## Adgrl3 (Adhesion G protein-coupled receptor L3) in Rattus norvegicus [Q9Z173]

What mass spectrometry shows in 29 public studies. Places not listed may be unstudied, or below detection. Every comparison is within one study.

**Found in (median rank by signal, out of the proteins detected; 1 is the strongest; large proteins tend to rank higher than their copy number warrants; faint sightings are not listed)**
• muscle | no. 77 of 1400 (1 study)
• lateral septum | no. 760 of 3800 (1 study)
• medial amygdala | no. 870 of 4500 (1 study)
• medial prefrontal cortex | no. 1100 of 4500 (1 study)
• visual cortex | no. 750 of 1900 (1 study)
• nucleus accumbens | no. 1600 of 5900 (2 studies, 1100 to 2200)
• frontal cortex | no. 1800 of 5800 (2 studies, 830 to 2700)
• cerebellum molecular layer | no. 1900 of 5100 (1 study)
• spinal cord | no. 2100 of 6200 (3 studies, 660 to 4100)
• hippocampus | no. 1900 of 4800 (7 studies, 1500 to 2400)
• cortical neurons | no. 1900 of 4700 (1 study)
• neocortex | no. 1600 of 3300 (1 study)
• neurointermediate lobe of pituitary | no. 2500 of 7400 (2 studies, 2400 to 2600)
• brain | no. 2000 of 3600 (4 studies, 1500 to 3300)
• cerebellar white matter | no. 2600 of 4900 (1 study)
• R28 cells | no. 2500 of 4200 (1 study)

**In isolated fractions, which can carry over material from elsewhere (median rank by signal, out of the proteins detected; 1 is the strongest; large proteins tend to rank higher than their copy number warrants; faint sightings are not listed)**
• frontal cortex, synaptosomes | no. 590 of 6700 (1 study)
• cortical neurons, cell surface | no. 210 of 830 (1 study)
• kidney, mitochondria | no. 220 of 810 (1 study)

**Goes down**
• iE-DAP (24 h) vs untreated, in rat alveolar macrophage NR8383 cells: 1.9x (n=4)

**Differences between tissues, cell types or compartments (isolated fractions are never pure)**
• synaptic vesicle fraction vs synaptosome fraction, in Rattus norvegicus brain: 3.9x lower (n=3)
• skeletal muscle vs liver, both fresh frozen, in Rattus norvegicus: quantified only in muscle frozen (n=4)